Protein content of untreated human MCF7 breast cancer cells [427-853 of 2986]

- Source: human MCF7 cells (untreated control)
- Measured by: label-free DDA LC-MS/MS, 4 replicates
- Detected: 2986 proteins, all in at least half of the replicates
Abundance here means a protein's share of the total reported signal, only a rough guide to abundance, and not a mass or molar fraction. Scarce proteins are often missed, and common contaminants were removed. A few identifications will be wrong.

rank	gene	description	share (ppm)
427	SDHA	Succinate dehydrogenase [ubiquinone] flavoprotein subunit, mitochondrial	470
428	HMGN1	Non-histone chromosomal protein HMG-14	470
429	EIF2S3	Eukaryotic translation initiation factor 2 subunit 3	470
430	FEN1	Flap endonuclease 1	470
431	GFUS	GDP-L-fucose synthase	470
432	RPS3	Small ribosomal subunit protein uS3	470
433	ANP32B	Acidic leucine-rich nuclear phosphoprotein 32 family member B	470
434	CACYBP	Calcyclin-binding protein	470
435	PSMA1	Proteasome subunit alpha type-1	470
436	EIF3L	Eukaryotic translation initiation factor 3 subunit L	460
437	S100A6	Protein S100-A6	460
438	ABRACL	Costars family protein ABRACL	460
439	DDOST	Dolichyl-diphosphooligosaccharide--protein glycosyltransferase 48 kDa subunit	460
440	RPL23A	Large ribosomal subunit protein uL23	460
441	DDX6	Probable ATP-dependent RNA helicase DDX6	460
442	RPL27	Large ribosomal subunit protein eL27	460
443	SRSF3	Serine/arginine-rich splicing factor 3	460
444	EIF3F	Eukaryotic translation initiation factor 3 subunit F	460
445	FKBP3	Peptidyl-prolyl cis-trans isomerase FKBP3	450
446	DNPEP	Aspartyl aminopeptidase	450
447	HPRT1	Hypoxanthine-guanine phosphoribosyltransferase	450
448	TLN1	Talin-1	450
449	JUP	Junction plakoglobin	450
450	PDCD6IP	Programmed cell death 6-interacting protein	440
451	YBX1	Y-box-binding protein 1	440
452	TBCA	Tubulin-specific chaperone A	430
453	TRIM25	E3 ubiquitin/ISG15 ligase TRIM25	430
454	TPT1	Translationally-controlled tumor protein	430
455	RACK1	Small ribosomal subunit protein RACK1	430
456	PFKL	ATP-dependent 6-phosphofructokinase, liver type	430
457	BANF1	Barrier-to-autointegration factor	430
458	EIF3M	Eukaryotic translation initiation factor 3 subunit M	430
459	CYB5B	Cytochrome b5 type B	430
460	SNRPA	U1 small nuclear ribonucleoprotein A	430
461	RPL18	Large ribosomal subunit protein eL18	420
462	H1-0	Histone H1.0	420
463	PARK7	Parkinson disease protein 7	420
464	MCCC2	Methylcrotonoyl-CoA carboxylase beta chain, mitochondrial	420
465	COPA	Coatomer subunit alpha	420
466	PSMA6	Proteasome subunit alpha type-6	420
467	TMED10	Transmembrane emp24 domain-containing protein 10	420
468	RCC1	Regulator of chromosome condensation	420
469	PSMB5	Proteasome subunit beta type-5	420
470	PLIN3	Perilipin-3	410
471	AGR3	Anterior gradient protein 3	410
472	RPL4	Large ribosomal subunit protein uL4	410
473	VAPA	Vesicle-associated membrane protein-associated protein A	410
474	UBE2L3/UBE2L5	Ubiquitin-conjugating enzyme E2 L3	410
475	SPR	Sepiapterin reductase	410
476	TFRC	Transferrin receptor protein 1	410
477	EIF3D	Eukaryotic translation initiation factor 3 subunit D	410
478	MCM7	DNA replication licensing factor MCM7	410
479	PSMD13	26S proteasome non-ATPase regulatory subunit 13	410
480	DKC1	H/ACA ribonucleoprotein complex subunit DKC1	410
481	PSMC3	26S proteasome regulatory subunit 6A	400
482	EIF5B	Eukaryotic translation initiation factor 5B	400
483	PGM2	Phosphopentomutase	400
484	SNRPB/SNRPN	Small nuclear ribonucleoprotein-associated proteins B and B'	400
485	LGALS1	Galectin-1	400
486	RPL12	Large ribosomal subunit protein uL11	400
487	ST13/ST13P5/ST13P4	Hsc70-interacting protein	400
488	MTHFD1	C-1-tetrahydrofolate synthase, cytoplasmic	400
489	NDUFS1	NADH-ubiquinone oxidoreductase 75 kDa subunit, mitochondrial	400
490	RPL7	Large ribosomal subunit protein uL30	400
491	SMS	Spermine synthase	400
492	PSAP	Prosaposin	400
493	TARS1	Threonine--tRNA ligase 1, cytoplasmic	400
494	SSRP1	FACT complex subunit SSRP1	400
495	YWHAH	14-3-3 protein eta	390
496	RPS16	Small ribosomal subunit protein uS9	390
497	FAHD1	Oxaloacetate tautomerase FAHD1, mitochondrial	390
498	GLB1	Beta-galactosidase	390
499	CCAR2	Cell cycle and apoptosis regulator protein 2	390
500	TMSB10	Thymosin beta-10	390
501	RAB6A	Ras-related protein Rab-6A	390
502	AP2A1	AP-2 complex subunit alpha-1	390
503	ASS1	Argininosuccinate synthase	390
504	CPNE3	Copine-3	390
505	RBBP7	Histone-binding protein RBBP7	390
506	RBM8A	RNA-binding protein 8A	380
507	RPS25	Small ribosomal subunit protein eS25	380
508	BAG6	Large proline-rich protein BAG6	380
509	PLS3	Plastin-3	380
510	DDX42	ATP-dependent RNA helicase DDX42	380
511	LTA4H	Leukotriene A-4 hydrolase	380
512	PDAP1	28 kDa heat- and acid-stable phosphoprotein	380
513	SH3GLB2	Endophilin-B2	380
514	AIFM1	Apoptosis-inducing factor 1, mitochondrial	380
515	DDX23	Probable ATP-dependent RNA helicase DDX23	380
516	EIF3E	Eukaryotic translation initiation factor 3 subunit E	370
517	RPS2	Small ribosomal subunit protein uS5	370
518	MAPRE1	Microtubule-associated protein RP/EB family member 1	370
519	ERO1A	ERO1-like protein alpha	370
520	ARL8B	ADP-ribosylation factor-like protein 8B	370
521	HDAC2	Histone deacetylase 2	370
522	GSPT1	Eukaryotic peptide chain release factor GTP-binding subunit ERF3A	370
523	HNRNPA0	Heterogeneous nuclear ribonucleoprotein A0	370
524	PSMD11	26S proteasome non-ATPase regulatory subunit 11	370
525	ACACA	Acetyl-CoA carboxylase 1	360
526	TWF1	Twinfilin-1	360
527	USP14	Ubiquitin carboxyl-terminal hydrolase 14	360
528	MYH14	Myosin-14	360
529	RBM39	RNA-binding protein 39	360
530	GPD2	Glycerol-3-phosphate dehydrogenase, mitochondrial	360
531	DEK	Protein DEK	360
532	UBE2V1	Ubiquitin-conjugating enzyme E2 variant 1	360
533	KIF5B	Kinesin-1 heavy chain	360
534	TMOD3	Tropomodulin-3	360
535	CDC42	Cell division control protein 42 homolog	350
536	PCBP2	Poly(rC)-binding protein 2	350
537	CSNK2A1	Casein kinase II subunit alpha	350
538	BUB3	Mitotic checkpoint protein BUB3	350
539	AP1G1	AP-1 complex subunit gamma-1	350
540	RCC2	Protein RCC2	350
541	CORO1B	Coronin-1B	350
542	UBA2	SUMO-activating enzyme subunit 2	350
543	RAB1B	Ras-related protein Rab-1B	350
544	SRSF2	Serine/arginine-rich splicing factor 2	350
545	UPF1	Regulator of nonsense transcripts 1	350
546	LSS	Lanosterol synthase	350
547	TMED2	Transmembrane emp24 domain-containing protein 2	350
548	PSMA3	Proteasome subunit alpha type-3	350
549	UGP2	UTP--glucose-1-phosphate uridylyltransferase	350
550	RPS14	Small ribosomal subunit protein uS11	340
551	UQCRC2	Cytochrome b-c1 complex subunit 2, mitochondrial	340
552	HMGB3	High mobility group protein B3	340
553	RTN4	Reticulon-4	340
554	CDC37	Hsp90 co-chaperone Cdc37	340
555	LXN	Latexin	340
556	LONP1	Lon protease homolog, mitochondrial	340
557	PSMB1	Proteasome subunit beta type-1	340
558	IARS2	Isoleucine--tRNA ligase, mitochondrial	340
559	ADAR	Double-stranded RNA-specific adenosine deaminase	340
560	PYGB	Glycogen phosphorylase, brain form	340
561	RTRAF	RNA transcription, translation and transport factor protein	330
562	KTN1	Kinectin	330
563	PSMB4	Proteasome subunit beta type-4	330
564	ATP5PO	ATP synthase peripheral stalk subunit OSCP, mitochondrial	330
565	VDAC2	Non-selective voltage-gated ion channel VDAC2	330
566	RPL19	Large ribosomal subunit protein eL19	330
567	PSMD3	26S proteasome non-ATPase regulatory subunit 3	330
568	GRHPR	Glyoxylate reductase/hydroxypyruvate reductase	330
569	DDX21	Nucleolar RNA helicase 2	320
570	IPO5	Importin-5	320
571	HMGA1	High mobility group protein HMG-I/HMG-Y	320
572	DCXR	L-xylulose reductase	320
573	SH3BGRL	Adapter SH3BGRL	320
574	SNRNP70	U1 small nuclear ribonucleoprotein 70 kDa	320
575	SEC31A	Protein transport protein Sec31A	320
576	VASP	Vasodilator-stimulated phosphoprotein	320
577	RPS15A	Small ribosomal subunit protein uS8	320
578	SCRIB	Protein scribble homolog	320
579	RPS17	Small ribosomal subunit protein eS17	320
580	FBL	rRNA 2'-O-methyltransferase fibrillarin	320
581	PCYOX1	Prenylcysteine oxidase 1	310
582	ERH	Enhancer of rudimentary homolog	310
583	PTBP3	Polypyrimidine tract-binding protein 3	310
584	NAPA	Alpha-soluble NSF attachment protein	310
585	MCTS1	Malignant T-cell-amplified sequence 1	310
586	NDUFAB1	Acyl carrier protein, mitochondrial	310
587	PAK2	Serine/threonine-protein kinase PAK 2	310
588	SEPTIN7	Septin-7	310
589	BOLA2	BolA-like protein 2	300
590	TST	Thiosulfate sulfurtransferase	300
591	ARPC1B	Actin-related protein 2/3 complex subunit 1B	300
592	HACD3	Very-long-chain (3R)-3-hydroxyacyl-CoA dehydratase 3	300
593	GDI1	Rab GDP dissociation inhibitor alpha	300
594	LSM4	U6 snRNA-associated Sm-like protein LSm4	300
595	RPL3	Large ribosomal subunit protein uL3	300
596	SLC25A6	ADP/ATP translocase 3	300
597	RPS21	Small ribosomal subunit protein eS21	300
598	SEPHS1	Selenide, water dikinase 1	300
599	CNPY2	Protein canopy homolog 2	300
600	CSTB	Cystatin-B	300
601	GSTK1	Glutathione S-transferase kappa 1	300
602	TXNRD1	Thioredoxin reductase 1, cytoplasmic	300
603	DLST	Dihydrolipoyllysine-residue succinyltransferase component of 2-oxoglutarate dehydrogenase complex, mitochondrial	300
604	SF3A1	Splicing factor 3A subunit 1	290
605	PRKDC	DNA-dependent protein kinase catalytic subunit	290
606	GGH	Gamma-glutamyl hydrolase	290
607	HUWE1	E3 ubiquitin-protein ligase HUWE1	290
608	CYFIP1	Cytoplasmic FMR1-interacting protein 1	290
609	SF3A2	Splicing factor 3A subunit 2	290
610	PSMD6	26S proteasome non-ATPase regulatory subunit 6	290
611	S100A13	Protein S100-A13	290
612	PPP1R7	Protein phosphatase 1 regulatory subunit 7	290
613	CAPNS1	Calpain small subunit 1	290
614	BASP1	Brain acid soluble protein 1	290
615	CPSF6	Cleavage and polyadenylation specificity factor subunit 6	290
616	SART1	U4/U6.U5 tri-snRNP-associated protein 1	290
617	GET3	ATPase GET3	290
618	DDX46	Probable ATP-dependent RNA helicase DDX46	290
619	PSMC6	26S proteasome regulatory subunit 10B	290
620	RBM25	RNA-binding protein 25	280
621	PSMC4	26S proteasome regulatory subunit 6B	280
622	NUP210	Nuclear pore membrane glycoprotein 210	280
623	RMDN1	Regulator of microtubule dynamics protein 1	280
624	DUT	Deoxyuridine 5'-triphosphate nucleotidohydrolase, mitochondrial	280
625	ATP5F1D	ATP synthase F(1) complex subunit delta, mitochondrial	280
626	IMPDH2	Inosine-5'-monophosphate dehydrogenase 2	280
627	PPM1G	Protein phosphatase 1G	280
628	EIF2S2	Eukaryotic translation initiation factor 2 subunit 2	280
629	SRRM2	Serine/arginine repetitive matrix protein 2	280
630	NQO1	NAD(P)H dehydrogenase [quinone] 1	280
631	CKMT1A	Creatine kinase U-type, mitochondrial	280
632	MUC5B	Mucin-5B	280
633	IVD	Isovaleryl-CoA dehydrogenase, mitochondrial	270
634	RPS9	Small ribosomal subunit protein uS4	270
635	PSMB6	Proteasome subunit beta type-6	270
636	BCLAF1	Bcl-2-associated transcription factor 1	270
637	PSMB7	Proteasome subunit beta type-7	270
638	NASP	Nuclear autoantigenic sperm protein	270
639	SRP54	Signal recognition particle subunit SRP54	270
640	GLO1	Lactoylglutathione lyase	270
641	COPE	Coatomer subunit epsilon	270
642	PSMC1	26S proteasome regulatory subunit 4	270
643	API5	Apoptosis inhibitor 5	270
644	MYL12A	Myosin regulatory light chain 12A	270
645	H1-4	Histone H1.4	270
646	SNRPA1	U2 small nuclear ribonucleoprotein A'	270
647	PAFAH1B2	Platelet-activating factor acetylhydrolase IB subunit alpha2	270
648	TPM1	Tropomyosin alpha-1 chain	270
649	ELOB	Elongin-B	270
650	SMC3	Structural maintenance of chromosomes protein 3	270
651	NAP1L4	Nucleosome assembly protein 1-like 4	270
652	BTF3	Transcription factor BTF3	270
653	LUC7L2	Putative RNA-binding protein Luc7-like 2	270
654	CRABP2	Cellular retinoic acid-binding protein 2	270
655	CTNNB1	Catenin beta-1	270
656	VPS26A	Vacuolar protein sorting-associated protein 26A	260
657	CBX5	Chromobox protein homolog 5	260
658	PLOD3	Multifunctional procollagen lysine hydroxylase and glycosyltransferase LH3	260
659	FDPS	Farnesyl pyrophosphate synthase	260
660	HCFC1	Host cell factor 1	260
661	S100A10	Protein S100-A10	260
662	ANXA3	Annexin A3	260
663	ETF1	Eukaryotic peptide chain release factor subunit 1	260
664	XRN2	5'-3' exoribonuclease 2	260
665	RAB2A	Ras-related protein Rab-2A	260
666	RPS12	Small ribosomal subunit protein eS12	260
667	MVP	Major vault protein	260
668	GNB2/GNB4	Guanine nucleotide-binding protein G(I)/G(S)/G(T) subunit beta-2	260
669	UBTF	Nucleolar transcription factor 1	260
670	NOP58	Nucleolar protein 58	250
671	PSMC2	26S proteasome regulatory subunit 7	250
672	LASP1	LIM and SH3 domain protein 1	250
673	TIAL1	Nucleolysin TIAR	250
674	TMED9	Transmembrane emp24 domain-containing protein 9	250
675	BZW1	eIF5-mimic protein 2	250
676	PTPA	Serine/threonine-protein phosphatase 2A activator	250
677	SERPINB1	Leukocyte elastase inhibitor	250
678	UBQLN1	Ubiquilin-1	250
679	ADIRF	Adipogenesis regulatory factor	250
680	RPS18	Small ribosomal subunit protein uS13	250
681	NPEPL1	Probable aminopeptidase NPEPL1	250
682	RARS1	Arginine--tRNA ligase, cytoplasmic	250
683	ADH5	Alcohol dehydrogenase class-3	240
684	PSMD5	26S proteasome non-ATPase regulatory subunit 5	240
685	H2AZ2/H2AZ1	Histone H2A.V	240
686	SEC24C	Protein transport protein Sec24C	240
687	PSMD1	26S proteasome non-ATPase regulatory subunit 1	240
688	GSTM3	Glutathione S-transferase Mu 3	240
689	SMARCA5	SWI/SNF-related matrix-associated actin-dependent regulator of chromatin subfamily A member 5	240
690	ELAVL1	ELAV-like protein 1	240
691	TPD52	Tumor protein D52	240
692	LLGL2	LLGL scribble cell polarity complex component 2	240
693	SMARCC2	SWI/SNF complex subunit SMARCC2	240
694	FUBP3	Far upstream element-binding protein 3	240
695	UBE2I	SUMO-conjugating enzyme UBC9	240
696	PTGES3	Prostaglandin E synthase 3	240
697	RPS20	Small ribosomal subunit protein uS10	240
698	SRSF6	Serine/arginine-rich splicing factor 6	240
699	DAZAP1	DAZ-associated protein 1	240
700	PSMC5	26S proteasome regulatory subunit 8	240
701	FKBP1A/FKBP1C	Peptidyl-prolyl cis-trans isomerase FKBP1A	240
702	CSRP1	Cysteine and glycine-rich protein 1	240
703	THEM6	Protein THEM6	230
704	CUTA	Protein CutA	230
705	PRMT5	Protein arginine N-methyltransferase 5	230
706	GLRX3	Glutaredoxin-3	230
707	SAE1	SUMO-activating enzyme subunit 1	230
708	SUMO3	Small ubiquitin-related modifier 3	230
709	BCAT2	Branched-chain-amino-acid aminotransferase, mitochondrial	230
710	L1RE1	LINE-1 retrotransposable element ORF1 protein	230
711	ANXA11	Annexin A11	230
712	PDLIM1	PDZ and LIM domain protein 1	230
713	DCTPP1	dCTP pyrophosphatase 1	230
714	RPL13	Large ribosomal subunit protein eL13	230
715	YARS1	Tyrosine--tRNA ligase, cytoplasmic	230
716	STRAP	Serine-threonine kinase receptor-associated protein	230
717	LETM1	Mitochondrial proton/calcium exchanger protein	230
718	PSMA4	Proteasome subunit alpha type-4	230
719	RPL8	Large ribosomal subunit protein uL2	230
720	COX4I1	Cytochrome c oxidase subunit 4 isoform 1, mitochondrial	230
721	BRIX1	Ribosome biogenesis protein BRX1 homolog	220
722	COMT	Catechol O-methyltransferase	220
723	SCARB2	Lysosome membrane protein 2	220
724	TSTD1	Thiosulfate:glutathione sulfurtransferase	220
725	LSM2	U6 snRNA-associated Sm-like protein LSm2	220
726	RPL31	Large ribosomal subunit protein eL31	220
727	ME1	NADP-dependent malic enzyme	220
728	VARS1	Valine--tRNA ligase	220
729	RPL11	Large ribosomal subunit protein uL5	220
730	RPS8	Small ribosomal subunit protein eS8	220
731	DDX18	ATP-dependent RNA helicase DDX18	220
732	NDUFV2	NADH dehydrogenase [ubiquinone] flavoprotein 2, mitochondrial	220
733	NIT2	Omega-amidase NIT2	220
734	RPL30	Large ribosomal subunit protein eL30	220
735	BCAS1	Breast carcinoma-amplified sequence 1	220
736	TFG	Protein TFG	220
737	SKP1	S-phase kinase-associated protein 1	220
738	APEH	Acylamino-acid-releasing enzyme	220
739	EIF3I	Eukaryotic translation initiation factor 3 subunit I	220
740	UQCRC1	Cytochrome b-c1 complex subunit 1, mitochondrial	220
741	EIF5	Eukaryotic translation initiation factor 5	220
742	SRRT	Serrate RNA effector molecule homolog	220
743	CSNK1A1/CSNK1A1L	Casein kinase I isoform alpha	220
744	GSTO1	Glutathione S-transferase omega-1	210
745	NUDCD1	NudC domain-containing protein 1	210
746	LRRC47	Leucine-rich repeat-containing protein 47	210
747	AP2B1	AP-2 complex subunit beta	210
748	ATP2A2	Sarcoplasmic/endoplasmic reticulum calcium ATPase 2	210
749	PDCD6	Programmed cell death protein 6	210
750	DNM2	Dynamin-2	210
751	RAB5C	Ras-related protein Rab-5C	210
752	STARD10	START domain-containing protein 10	210
753	EIF1/EIF1B	Eukaryotic translation initiation factor 1	210
754	BAG3	BAG family molecular chaperone regulator 3	210
755	MAGOHB	Protein mago nashi homolog 2	210
756	MYO6	Unconventional myosin-VI	210
757	SMC1A	Structural maintenance of chromosomes protein 1A	210
758	ACADVL	Very long-chain specific acyl-CoA dehydrogenase, mitochondrial	210
759	TPM2	Tropomyosin beta chain	210
760	TMEM43	Transmembrane protein 43	210
761	LSM8	U6 snRNA-associated Sm-like protein LSm8	210
762	ISOC2	Isochorismatase domain-containing protein 2	210
763	NUCB1	Nucleobindin-1	210
764	SAFB	Scaffold attachment factor B1	200
765	CD9	CD9 antigen	200
766	RPL17	Large ribosomal subunit protein uL22	200
767	VPS45	Vacuolar protein sorting-associated protein 45	200
768	ADI1	Acireductone dioxygenase	200
769	SEPTIN11	Septin-11	200
770	ANXA7	Annexin A7	200
771	CSDE1	Cold shock domain-containing protein E1	200
772	QARS1	Glutamine--tRNA ligase	200
773	EIF3H	Eukaryotic translation initiation factor 3 subunit H	200
774	PAPSS1	Bifunctional 3'-phosphoadenosine 5'-phosphosulfate synthase 1	200
775	HNRNPH3	Heterogeneous nuclear ribonucleoprotein H3	200
776	SUCLG2	Succinate--CoA ligase [GDP-forming] subunit beta, mitochondrial	200
777	TXNL1	Thioredoxin-like protein 1	200
778	MESD	LRP chaperone MESD	200
779	H1-10	Histone H1.10	200
780	ARL6IP5	PRA1 family protein 3	200
781	PMPCA	Mitochondrial-processing peptidase subunit alpha	200
782	TES	Testin	200
783	MAPKAPK2/MAPKAPK3	MAP kinase-activated protein kinase 2	190
784	NSUN2	RNA cytosine C(5)-methyltransferase NSUN2	190
785	AK3	GTP:AMP phosphotransferase AK3, mitochondrial	190
786	GRB2	Growth factor receptor-bound protein 2	190
787	EWSR1	RNA-binding protein EWS	190
788	GSR	Glutathione reductase, mitochondrial	190
789	ABCF1	ATP-binding cassette sub-family F member 1	190
790	PSMD4	26S proteasome non-ATPase regulatory subunit 4	190
791	SLC25A1	Tricarboxylate transport protein, mitochondrial	190
792	PSMD12	26S proteasome non-ATPase regulatory subunit 12	190
793	MPST	3-mercaptopyruvate sulfurtransferase	190
794	INF2	Inverted formin-2	190
795	NCBP1	Nuclear cap-binding protein subunit 1	190
796	CIRBP	Cold-inducible RNA-binding protein	190
797	HINT2	Adenosine 5'-monophosphoramidase HINT2	190
798	THRAP3	Thyroid hormone receptor-associated protein 3	190
799	IDH3A	Isocitrate dehydrogenase [NAD] subunit alpha, mitochondrial	190
800	SERPINB6	Serpin B6	190
801	TMX1	Thioredoxin-related transmembrane protein 1	190
802	SBDS	Ribosome maturation protein SBDS	190
803	LAMP1	Lysosome-associated membrane glycoprotein 1	180
804	NT5DC1	5'-nucleotidase domain-containing protein 1	180
805	TPD52L1	Tumor protein D53	180
806	LMNB2	Lamin-B2	180
807	PSPC1	Paraspeckle component 1	180
808	TARDBP	TAR DNA-binding protein 43	180
809	VBP1	Prefoldin subunit 3	180
810	CCDC6	Coiled-coil domain-containing protein 6	180
811	UQCRB	Cytochrome b-c1 complex subunit 7	180
812	FTSJ3	pre-rRNA 2'-O-ribose RNA methyltransferase FTSJ3	180
813	TKFC	Triokinase/FMN cyclase	180
814	MYDGF	Myeloid-derived growth factor	180
815	RPL36	Large ribosomal subunit protein eL36	180
816	MCFD2	Multiple coagulation factor deficiency protein 2	180
817	PSIP1	PC4 and SFRS1-interacting protein	180
818	CCDC47	PAT complex subunit CCDC47	180
819	GART	Trifunctional purine biosynthetic protein adenosine-3	180
820	CAD	Multifunctional protein CAD	180
821	BTF3L4	Transcription factor BTF3 homolog 4	180
822	ZC3H15	Zinc finger CCCH domain-containing protein 15	180
823	TACO1	Translational activator of cytochrome c oxidase 1	180
824	ACAT1	Acetyl-CoA acetyltransferase, mitochondrial	180
825	MUC5AC	Mucin-5AC	180
826	ATP5PF	ATP synthase peripheral stalk subunit F6, mitochondrial	180
827	S100A14	Protein S100-A14	170
828	RPL13A	Large ribosomal subunit protein uL13	170
829	IDI1	Isopentenyl-diphosphate Delta-isomerase 1	170
830	HNRNPDL	Heterogeneous nuclear ribonucleoprotein D-like	170
831	EIF1AX/EIF1AY	Eukaryotic translation initiation factor 1A, X-chromosomal	170
832	MTA2	Metastasis-associated protein MTA2	170
833	DPY30	Protein dpy-30 homolog	170
834	U2AF1/U2AF1L4	Splicing factor U2AF 35 kDa subunit	170
835	GFPT1	Glutamine--fructose-6-phosphate aminotransferase [isomerizing] 1	170
836	SF3A3	Splicing factor 3A subunit 3	170
837	PPL	Periplakin	170
838	THUMPD1	THUMP domain-containing protein 1	170
839	DIAPH1	Protein diaphanous homolog 1	170
840	CYB5R3	NADH-cytochrome b5 reductase 3	170
841	ARPC3	Actin-related protein 2/3 complex subunit 3	170
842	VPS28	Vacuolar protein sorting-associated protein 28 homolog	170
843	PGLS	6-phosphogluconolactonase	170
844	ZNF207	BUB3-interacting and GLEBS motif-containing protein ZNF207	170
845	CTBP1	C-terminal-binding protein 1	170
846	SLC1A5	Neutral amino acid transporter B(0)	170
847	PFDN5	Prefoldin subunit 5	170
848	USO1	General vesicular transport factor p115	170
849	RANBP1	Ran-specific GTPase-activating protein	170
850	GLOD4	Glyoxalase domain-containing protein 4	170
851	ELOC	Elongin-C	170
852	SEC23B	Protein transport protein Sec23B	170
853	VAT1	Synaptic vesicle membrane protein VAT-1 homolog	170